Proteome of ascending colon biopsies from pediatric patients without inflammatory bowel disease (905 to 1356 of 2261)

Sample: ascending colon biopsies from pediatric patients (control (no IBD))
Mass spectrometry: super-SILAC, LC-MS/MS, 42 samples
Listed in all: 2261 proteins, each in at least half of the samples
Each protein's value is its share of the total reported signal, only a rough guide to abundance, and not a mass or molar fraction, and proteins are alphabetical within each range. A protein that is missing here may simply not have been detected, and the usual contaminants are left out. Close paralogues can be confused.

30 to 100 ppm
ABCD3 – ATP-binding cassette sub-family D member 3
ABCE1 – ATP-binding cassette sub-family E member 1
ABHD10 – Palmitoyl-protein thioesterase ABHD10, mitochondrial
ABHD14B – Putative protein-lysine deacylase ABHD14B
ACADSB – Short/branched chain specific acyl-CoA dehydrogenase, mitochondrial
ACAT2 – Acetyl-CoA acetyltransferase, cytosolic
ACO1 – Cytoplasmic aconitate hydratase
ACOX1 – Peroxisomal acyl-coenzyme A oxidase 1
ACSF2 – Medium-chain acyl-CoA ligase ACSF2, mitochondrial
ACSL3 – Fatty acid CoA ligase Acsl3
ACSS2 – Acetyl-coenzyme A synthetase, cytoplasmic
ADD3 – Gamma-adducin
AHSA1 – Activator of 90 kDa heat shock protein ATPase homolog 1
AHSG – Alpha-2-HS-glycoprotein
AIMP1 – Aminoacyl tRNA synthase complex-interacting multifunctional protein 1
AIMP2 – Aminoacyl tRNA synthase complex-interacting multifunctional protein 2
AIP – AH receptor-interacting protein
AK3 – GTP:AMP phosphotransferase AK3, mitochondrial
ALDH3A2 – Aldehyde dehydrogenase family 3 member A2
ALDH6A1 – Methylmalonate-semialdehyde/malonate-semialdehyde dehydrogenase [acylating], mitochondrial
AMY2A – Pancreatic alpha-amylase
ANXA3 – Annexin A3
AOC1 – Diamine oxidase [copper-containing]
AP1B1 – AP-1 complex subunit beta-1
AP1G1 – AP-1 complex subunit gamma-1
AP2A1 – AP-2 complex subunit alpha-1
APOH – Beta-2-glycoprotein 1
ARF5 – ADP-ribosylation factor 5
ARFIP1 – Arfaptin-1
ARHGAP1 – Rho GTPase-activating protein 1
ARL6IP5 – PRA1 family protein 3
ARL8B – ADP-ribosylation factor-like protein 8B
ARPC1A – Actin-related protein 2/3 complex subunit 1A
ASAH1 – Acid ceramidase
ATAD3A – ATPase family AAA domain-containing protein 3A
ATP1B3 – Sodium/potassium-transporting ATPase subunit beta-3
ATP2B1 – Plasma membrane calcium-transporting ATPase 1
ATP6V1A – V-type proton ATPase catalytic subunit A
ATP6V1B2 – V-type proton ATPase subunit B, brain isoform
BASP1 – Brain acid soluble protein 1
BAX – Apoptosis regulator BAX
BCLAF1 – Bcl-2-associated transcription factor 1
BDH2 – Dehydrogenase/reductase SDR family member 6
BGN – Biglycan
BOLA2 – BolA-like protein 2
BPNT1 – 3'(2'),5'-bisphosphate nucleotidase 1
BTF3 – Transcription factor BTF3
BUB3 – Mitotic checkpoint protein BUB3
BZW1 – eIF5-mimic protein 2
C1QC – Complement C1q subcomponent subunit C
CA12 – Carbonic anhydrase 12
CAPZA2 – F-actin-capping protein subunit alpha-2
CASP1 – Caspase-1
CBX3 – Chromobox protein homolog 3
CCDC47 – PAT complex subunit CCDC47
CD99 – CD99 antigen
CEACAM5 – Cell adhesion molecule CEACAM5
CFB – Complement factor B
CFH – Complement factor H
CGN – Cingulin
CHCHD2/CHCHD2P9 – Coiled-coil-helix-coiled-coil-helix domain-containing protein 2
CHD4 – Chromodomain-helicase-DNA-binding protein 4
CHTOP – Chromatin target of PRMT1 protein
CLCA4 – Calcium-activated chloride channel regulator 4
CLDN3 – Claudin-3
CLIC4 – Chloride intracellular channel protein 4
CNN2 – Calponin-2
CNPY2 – Protein canopy homolog 2
COL18A1 – Collagen alpha-1(XVIII) chain
COPZ1 – Coatomer subunit zeta-1
CPPED1 – Serine/threonine-protein phosphatase CPPED1
CPSF6 – Cleavage and polyadenylation specificity factor subunit 6
CPVL – Probable serine carboxypeptidase CPVL
CRIP1 – Cysteine-rich protein 1
CRYZ – Quinone oxidoreductase
CSDE1 – Cold shock domain-containing protein E1
CSNK2B – Casein kinase II subunit beta
CTBP2 – C-terminal-binding protein 2
CYB5R3 – NADH-cytochrome b5 reductase 3
CYBB – NADPH oxidase 2
CYC1 – Cytochrome c1, heme protein, mitochondrial
CYFIP1 – Cytoplasmic FMR1-interacting protein 1
DCTN1 – Dynactin subunit 1
DCTN2 – Dynactin subunit 2
DDAH2 – Putative hydrolase DDAH2
DDX21 – Nucleolar RNA helicase 2
DDX6 – Probable ATP-dependent RNA helicase DDX6
DEFA3 – Neutrophil defensin 3
DEFA5 – Defensin alpha 5
DEK – Protein DEK
DHCR7 – 7-dehydrocholesterol reductase
DHRS11 – Dehydrogenase/reductase SDR family member 11
DHRS7 – Dehydrogenase/reductase SDR family member 7
DNAJB1 – DnaJ homolog subfamily B member 1
DNAJC8 – DnaJ homolog subfamily C member 8
DNM1L – Dynamin-1-like protein
DNPH1 – 5-hydroxymethyl-dUMP N-hydrolase
DPYSL3 – Dihydropyrimidinase-related protein 3
DUT – Deoxyuridine 5'-triphosphate nucleotidohydrolase, mitochondrial
DYNLRB1/DYNLRB2 – Dynein light chain roadblock-type 1
EBP – 3-beta-hydroxysteroid-Delta(8),Delta(7)-isomerase
EDF1 – Endothelial differentiation-related factor 1
EEA1 – Early endosome antigen 1
EFL1 – Elongation factor-like GTPase 1
EFTUD2 – 116 kDa U5 small nuclear ribonucleoprotein component
EHD1 – EH domain-containing protein 1
EHD2 – EH domain-containing protein 2
EIF2S2 – Eukaryotic translation initiation factor 2 subunit 2
EIF3F – Eukaryotic translation initiation factor 3 subunit F
EIF3G – Eukaryotic translation initiation factor 3 subunit G
EIF3K – Eukaryotic translation initiation factor 3 subunit K
EIF3M – Eukaryotic translation initiation factor 3 subunit M
EIF4A2 – Eukaryotic initiation factor 4A-II
EIF4E – Eukaryotic translation initiation factor 4E
EIF4G2 – Eukaryotic translation initiation factor 4 gamma 2
EIF5 – Eukaryotic translation initiation factor 5
ELOC – Elongin-C
EMD – Emerin
ENTPD5 – Nucleoside diphosphate phosphatase ENTPD5
EPHX1 – Epoxide hydrolase 1
ERAP1 – Endoplasmic reticulum aminopeptidase 1
ERGIC1 – Endoplasmic reticulum-Golgi intermediate compartment protein 1
ESYT1 – Extended synaptotagmin-1
ETFDH – Electron transfer flavoprotein-ubiquinone oxidoreductase, mitochondrial
EWSR1 – RNA-binding protein EWS
F13A1 – Coagulation factor XIII A chain
F2 – Prothrombin
FABP2 – Fatty acid-binding protein, intestinal
FAM120A – Constitutive coactivator of PPAR-gamma-like protein 1
FARSA – Phenylalanine--tRNA ligase alpha subunit
FBLN1 – Fibulin-1
FEN1 – Flap endonuclease 1
FERMT2 – Fermitin family homolog 2
FERMT3 – Fermitin family homolog 3
FKBP2 – Peptidyl-prolyl cis-trans isomerase FKBP2
FLII – Protein flightless-1 homolog
FLNC – Filamin-C
GAA – Lysosomal alpha-glucosidase
GARS1 – Glycine--tRNA ligase
GBP1 – Guanylate-binding protein 1
GCN1 – Stalled ribosome sensor GCN1
GDI1 – Rab GDP dissociation inhibitor alpha
GGH – Gamma-glutamyl hydrolase
GHITM – Growth hormone-inducible transmembrane protein
GLRX – Glutaredoxin-1
GMFG – Glia maturation factor gamma
GNA11 – Guanine nucleotide-binding protein subunit alpha-11
GNAS – Guanine nucleotide-binding protein G(s) subunit alpha isoforms short
GNG5 – Guanine nucleotide-binding protein G(I)/G(S)/G(O) subunit gamma-5
GORASP2 – Golgi reassembly-stacking protein 2
GPD1L – Glycerol-3-phosphate dehydrogenase 1-like protein
GPD2 – Glycerol-3-phosphate dehydrogenase, mitochondrial
GPX1 – Glutathione peroxidase 1
GRHPR – Glyoxylate reductase/hydroxypyruvate reductase
GSPT1 – Eukaryotic peptide chain release factor GTP-binding subunit ERF3A
GUSB – Beta-glucuronidase
H2AZ2/H2AZ1 – Histone H2A.V
H3BN98 – 40S ribosomal protein S15a
HARS1 – Histidine--tRNA ligase, cytoplasmic
HCFC1 – Host cell factor 1
HEXB – Beta-hexosaminidase subunit beta
HLA-DRB1 – HLA class II histocompatibility antigen, DRB1 beta chain
HM13 – Signal peptide peptidase
HMGB3 – High mobility group protein B3
HMGCL – Hydroxymethylglutaryl-CoA lyase, mitochondrial
HMGCS1 – Hydroxymethylglutaryl-CoA synthase, cytoplasmic
HMGN4 – High mobility group nucleosome-binding domain-containing protein 4
HNRNPUL1 – Heterogeneous nuclear ribonucleoprotein U-like protein 1
HPRT1 – Hypoxanthine-guanine phosphoribosyltransferase
HSD17B11 – Estradiol 17-beta-dehydrogenase 11
HSD17B12 – Very-long-chain 3-oxoacyl-CoA reductase
HSD17B2 – 17-beta-hydroxysteroid dehydrogenase type 2
HSDL2 – Hydroxysteroid dehydrogenase-like protein 2
HUWE1 – E3 ubiquitin-protein ligase HUWE1
IARS2 – Isoleucine--tRNA ligase, mitochondrial
IFI30 – Gamma-interferon-inducible lysosomal thiol reductase
IGHG4 – Immunoglobulin heavy constant gamma 4
IGHV1-46 – Immunoglobulin heavy variable 1-46
IGHV3-7 – Immunoglobulin heavy variable 3-7
IGKV2D-28/IGKV2D-40 – Immunoglobulin kappa variable 2D-28
IGLL5/IGLC1 – Immunoglobulin lambda-like polypeptide 5
IGLV3-21 – Immunoglobulin lambda variable 3-21
IKBIP – Inhibitor of nuclear factor kappa-B kinase-interacting protein
ILF2 – Interleukin enhancer-binding factor 2
ILK – Scaffold protein ILK
IMPA1 – Inositol monophosphatase 1
IPO5 – Importin-5
IQGAP2 – Ras GTPase-activating-like protein IQGAP2
IST1 – IST1 homolog
ISY1 – Pre-mRNA-splicing factor ISY1 homolog
ITGB4 – Integrin beta-4
JPT1 – Jupiter microtubule associated homolog 1
KCTD12 – BTB/POZ domain-containing protein KCTD12
KLC4 – Kinesin light chain 4
KNG1 – Kininogen-1
LAD1 – Ladinin-1
LARS1 – Leucine--tRNA ligase, cytoplasmic
LETM1 – Mitochondrial proton/calcium exchanger protein
LGMN – Legumain
LIMS1 – LIM and senescent cell antigen-like-containing domain protein 1
LONP1 – Lon protease homolog, mitochondrial
LRRC47 – Leucine-rich repeat-containing protein 47
LSM6 – U6 snRNA-associated Sm-like protein LSm6
LSP1 – Lymphocyte-specific protein 1
LYPLA1 – Acyl-protein thioesterase 1
MAGOHB – Protein mago nashi homolog 2
MAGT1 – Dolichyl-diphosphooligosaccharide--protein glycosyltransferase subunit MAGT1
MAOB – Amine oxidase [flavin-containing] B
MAP2K2 – Dual specificity mitogen-activated protein kinase kinase 2
MAPRE1 – Microtubule-associated protein RP/EB family member 1
MARCKSL1 – MARCKS-related protein
MARS1 – Methionine--tRNA ligase, cytoplasmic
MBNL1 – Muscleblind-like protein 1
MCM2 – DNA replication licensing factor MCM2
MCM3 – DNA replication licensing factor MCM3
MCM4 – DNA replication licensing factor MCM4
MCM6 – DNA replication licensing factor MCM6
MCM7 – DNA replication licensing factor MCM7
MGST1 – Microsomal glutathione S-transferase 1
MIPEP – Mitochondrial intermediate peptidase
MISP – Mitotic interactor and substrate of PLK1
MIX23 – Protein MIX23
MLEC – Malectin
MTA2 – Metastasis-associated protein MTA2
MTAP – S-methyl-5'-thioadenosine phosphorylase
MTCH2 – Mitochondrial carrier homolog 2
MTPN – Myotrophin
MTREX – Exosome RNA helicase MTR4
MYDGF – Myeloid-derived growth factor
MYLK – Myosin light chain kinase, smooth muscle
MYO1B – Unconventional myosin-Ib
MYO6 – Unconventional myosin-VI
NAA15 – N-alpha-acetyltransferase 15, NatA auxiliary subunit
NAGK – N-acetyl-D-glucosamine kinase
NAPA – Alpha-soluble NSF attachment protein
NAPRT – Nicotinate phosphoribosyltransferase
NCKAP1 – Nck-associated protein 1
NDUFA10 – NADH dehydrogenase [ubiquinone] 1 alpha subcomplex subunit 10, mitochondrial
NDUFA13 – NADH dehydrogenase [ubiquinone] 1 alpha subcomplex subunit 13
NDUFA5 – NADH dehydrogenase [ubiquinone] 1 alpha subcomplex subunit 5
NDUFA7 – NADH dehydrogenase [ubiquinone] 1 alpha subcomplex subunit 7
NDUFA9 – NADH dehydrogenase [ubiquinone] 1 alpha subcomplex subunit 9, mitochondrial
NDUFB4 – NADH dehydrogenase [ubiquinone] 1 beta subcomplex subunit 4
NDUFB6 – NADH dehydrogenase [ubiquinone] 1 beta subcomplex subunit 6
NDUFB7 – NADH dehydrogenase [ubiquinone] 1 beta subcomplex subunit 7
NDUFB9 – NADH dehydrogenase [ubiquinone] 1 beta subcomplex subunit 9
NDUFS2 – NADH dehydrogenase [ubiquinone] iron-sulfur protein 2, mitochondrial
NDUFS3 – NADH dehydrogenase [ubiquinone] iron-sulfur protein 3, mitochondrial
NDUFS7 – NADH dehydrogenase [ubiquinone] iron-sulfur protein 7, mitochondrial
NDUFS8 – NADH dehydrogenase [ubiquinone] iron-sulfur protein 8, mitochondrial
NDUFV2 – NADH dehydrogenase [ubiquinone] flavoprotein 2, mitochondrial
NIBAN2 – Protein Niban 2
NIPSNAP2 – Protein NipSnap homolog 2
NNT – NAD(P) transhydrogenase, mitochondrial
NOLC1 – Nucleolar and coiled-body phosphoprotein 1
NQO1 – NAD(P)H dehydrogenase [quinone] 1
NSFL1C – NSFL1 cofactor p47
NUCB1 – Nucleobindin-1
NUCKS1 – Nuclear ubiquitous casein and cyclin-dependent kinase substrate 1
NUDT21 – Cleavage and polyadenylation specificity factor subunit 5
NUDT5 – ADP-sugar pyrophosphatase
NUTF2 – Nuclear transport factor 2
OCIAD1 – OCIA domain-containing protein 1
OCIAD2 – OCIA domain-containing protein 2
OGDH – 2-oxoglutarate dehydrogenase complex component E1
OLA1 – Obg-like ATPase 1
OLFM4 – Olfactomedin-4
OTUB1 – Ubiquitin thioesterase OTUB1
OXCT1 – Succinyl-CoA:3-ketoacid coenzyme A transferase 1, mitochondrial
PACSIN2 – Protein kinase C and casein kinase substrate in neurons protein 2
PADI2 – Protein-arginine deiminase type-2
PAFAH1B1 – Platelet-activating factor acetylhydrolase IB subunit beta
PAFAH1B3 – Platelet-activating factor acetylhydrolase IB subunit alpha1
PAK2 – Serine/threonine-protein kinase PAK 2
PALLD – Palladin
PC – Pyruvate carboxylase, mitochondrial
PCBD1 – Pterin-4-alpha-carbinolamine dehydratase
PCCA – Propionyl-CoA carboxylase alpha chain, mitochondrial
PCCB – Propionyl-CoA carboxylase beta chain, mitochondrial
PCMT1 – Protein-L-isoaspartate(D-aspartate) O-methyltransferase
PCYOX1 – Prenylcysteine oxidase 1
PDAP1 – 28 kDa heat- and acid-stable phosphoprotein
PDCD4 – Programmed cell death protein 4
PDCD5 – Programmed cell death protein 5
PDCD6 – Programmed cell death protein 6
PDLIM5 – PDZ and LIM domain protein 5
PDXDC1 – Pyridoxal-dependent decarboxylase domain-containing protein 1
PEPD – Xaa-Pro dipeptidase
PGLS – 6-phosphogluconolactonase
PGM2 – Phosphopentomutase
PGRMC1 – Membrane-associated progesterone receptor component 1
PGRMC2 – Membrane-associated progesterone receptor component 2
PHF5A – PHD finger-like domain-containing protein 5A
PHGDH – D-3-phosphoglycerate dehydrogenase
PLD3 – 5'-3' exonuclease PLD3
PMPCB – Mitochondrial-processing peptidase subunit beta
PNP – Purine nucleoside phosphorylase
POR – NADPH--cytochrome P450 reductase
PPIF – Peptidyl-prolyl cis-trans isomerase F, mitochondrial
PPM1G – Protein phosphatase 1G
PPP1CB – Serine/threonine-protein phosphatase PP1-beta catalytic subunit
PPP1R12A – Protein phosphatase 1 regulatory subunit 12A
PPP5C – Serine/threonine-protein phosphatase 5
PRKACA – cAMP-dependent protein kinase catalytic subunit alpha
PRKAR2A – cAMP-dependent protein kinase type II-alpha regulatory subunit
PRPF19 – Pre-mRNA-processing factor 19
PRPS2 – Ribose-phosphate pyrophosphokinase 2
PSMB2 – Proteasome subunit beta type-2
PSMB4 – Proteasome subunit beta type-4
PSMB5 – Proteasome subunit beta type-5
PSMB7 – Proteasome subunit beta type-7
PSMB8 – Proteasome subunit beta type-8
PSMB9 – Proteasome subunit beta type-9
PSMC4 – 26S proteasome regulatory subunit 6B
PSMD1 – 26S proteasome non-ATPase regulatory subunit 1
PSMD6 – 26S proteasome non-ATPase regulatory subunit 6
PSMD7 – 26S proteasome non-ATPase regulatory subunit 7
PSMD9 – 26S proteasome non-ATPase regulatory subunit 9
PSME3 – Proteasome activator complex subunit 3
PSPC1 – Paraspeckle component 1
PTGR1 – Prostaglandin reductase 1
PUF60 – Poly(U)-binding-splicing factor PUF60
QDPR – Dihydropteridine reductase
RAB18 – Ras-related protein Rab-18
RAB8A – Ras-related protein Rab-8A
RAC2 – Ras-related C3 botulinum toxin substrate 2
RAD23B – UV excision repair protein RAD23 homolog B
RALB – Ras-related protein Ral-B
RAP1A – Ras-related protein Rap-1A
RBM39 – RNA-binding protein 39
RBM47 – RNA-binding protein 47
RECQL – ATP-dependent DNA helicase Q1
REG1A – Lithostathine-1-alpha
RETSAT – All-trans-retinol 13,14-reductase
RNASE2 – Non-secretory ribonuclease
RNASET2 – Ribonuclease T2
RPA1 – Replication protein A 70 kDa DNA-binding subunit
RPL36AL – Ribosomal protein eL42-like
RPS24 – Small ribosomal subunit protein eS24
S100A14 – Protein S100-A14
S100A16 – Protein S100-A16
S100P – Protein S100-P
SACM1L – Phosphatidylinositol-3-phosphatase SAC1
SAE1 – SUMO-activating enzyme subunit 1
SAFB – Scaffold attachment factor B1
SBDS – Ribosome maturation protein SBDS
SEC23A – Protein transport protein Sec23A
SF1 – Splicing factor 1
SF3A1 – Splicing factor 3A subunit 1
SF3A2 – Splicing factor 3A subunit 2
SF3A3 – Splicing factor 3A subunit 3
SF3B2 – Splicing factor 3B subunit 2
SFXN1 – Sideroflexin-1
SFXN3 – Sideroflexin-3
SGTA – Small glutamine-rich tetratricopeptide repeat-containing protein alpha
SH3BGRL – Adapter SH3BGRL
SKP1 – S-phase kinase-associated protein 1
SLC12A2 – Solute carrier family 12 member 2
SLC25A13 – Electrogenic aspartate/glutamate antiporter SLC25A13, mitochondrial
SLC25A6 – ADP/ATP translocase 3
SLC26A2 – Sulfate transporter
SLC26A3 – Chloride anion exchanger
SMARCA5 – SWI/SNF-related matrix-associated actin-dependent regulator of chromatin subfamily A member 5
SMC1A – Structural maintenance of chromosomes protein 1A
SMC3 – Structural maintenance of chromosomes protein 3
SMS – Spermine synthase
SNRPA – U1 small nuclear ribonucleoprotein A
SNRPD1 – Small nuclear ribonucleoprotein Sm D1
SNRPG/SNRPGP15 – Small nuclear ribonucleoprotein G
SNX1 – Sorting nexin-1
SNX6 – Sorting nexin-6
SORD – Sorbitol dehydrogenase
SPCS2 – Signal peptidase complex subunit 2
SRP54 – Signal recognition particle subunit SRP54
SRP68 – Signal recognition particle subunit SRP68
SRP72 – Signal recognition particle subunit SRP72
SRRM2 – Serine/arginine repetitive matrix protein 2
SRRT – Serrate RNA effector molecule homolog
SRSF9 – Serine/arginine-rich splicing factor 9
SSR1 – Translocon-associated protein subunit alpha
SSRP1 – FACT complex subunit SSRP1
STAT1 – Signal transducer and activator of transcription 1-alpha/beta
STRAP – Serine-threonine kinase receptor-associated protein
STT3B – Dolichyl-diphosphooligosaccharide--protein glycosyltransferase subunit STT3B
STX7 – Syntaxin-7
SUGT1 – Protein SGT1 homolog
SULT1B1 – Sulfotransferase 1B1
SYNGR2 – Synaptogyrin-2
TAF15 – TATA-binding protein-associated factor 2N
TAPBP – Tapasin
TARS1 – Threonine--tRNA ligase 1, cytoplasmic
TBCB – Tubulin-folding cofactor B
TCEA1 – Transcription elongation factor A protein 1
TECR – Very-long-chain enoyl-CoA reductase
TFAM – Transcription factor A, mitochondrial
TFRC – Transferrin receptor protein 1
THRAP3 – Thyroid hormone receptor-associated protein 3
TIAL1 – Nucleolysin TIAR
TINAGL1 – Tubulointerstitial nephritis antigen-like
TMED2 – Transmembrane emp24 domain-containing protein 2
TMT1B – Thiol S-methyltransferase TMT1B
TMX1 – Thioredoxin-related transmembrane protein 1
TNPO1 – Transportin-1
TOMM22 – Mitochondrial import receptor subunit TOM22 homolog
TOMM40 – Mitochondrial import receptor subunit TOM40 homolog
TOR1AIP1 – Torsin-1A-interacting protein 1
TPD52L2 – Tumor protein D54
TPR – Nucleoprotein TPR
TRIM25 – E3 ubiquitin/ISG15 ligase TRIM25
TSN – Translin
TTC38 – Tetratricopeptide repeat protein 38
TTR – Transthyretin
TUBA4A – Tubulin alpha-4A chain
TWF1 – Twinfilin-1
TXNL1 – Thioredoxin-like protein 1
TXNRD1
TYMP – Thymidine phosphorylase
U2AF1 – Splicing factor U2AF 35 kDa subunit
U2AF2 – Splicing factor U2AF 65 kDa subunit
UBA2 – SUMO-activating enzyme subunit 2
UBE2D3/UBE2D2 – Ubiquitin-conjugating enzyme E2 D3
UBE2I – SUMO-conjugating enzyme UBC9
UBE2L3 – Ubiquitin-conjugating enzyme E2 L3
UCHL3 – Ubiquitin carboxyl-terminal hydrolase isozyme L3
UFL1 – E3 UFM1-protein ligase 1
UPF1 – Regulator of nonsense transcripts 1
USP14 – Ubiquitin carboxyl-terminal hydrolase 14
USP7 – Ubiquitin carboxyl-terminal hydrolase 7
VAT1 – Synaptic vesicle membrane protein VAT-1 homolog
VBP1 – Prefoldin subunit 3
VIP – VIP peptides
VPS26A – Vacuolar protein sorting-associated protein 26A
VPS29 – Vacuolar protein sorting-associated protein 29
VTN – Vitronectin
XPNPEP1 – Xaa-Pro aminopeptidase 1
XPO1 – Exportin-1
YARS1 – Tyrosine--tRNA ligase, cytoplasmic
ZRANB2 – Zinc finger Ran-binding domain-containing protein 2
ZYX – Zyxin

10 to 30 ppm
AK1 – Adenylate kinase isoenzyme 1
CD151 – CD151 antigen
CEACAM7 – Cell adhesion molecule CEACAM7
CLINT1 – Clathrin interactor 1
CMAS – N-acylneuraminate cytidylyltransferase
CTSH – Pro-cathepsin H
DHCR24 – Delta(24)-sterol reductase
DIABLO – Diablo IAP-binding mitochondrial protein
DPP7 – Dipeptidyl peptidase 2
EIF3H – Eukaryotic translation initiation factor 3 subunit H
NDUFA6 – NADH dehydrogenase [ubiquinone] 1 alpha subcomplex subunit 6
RTRAF – RNA transcription, translation and transport factor protein
SF3B6 – Splicing factor 3B subunit 6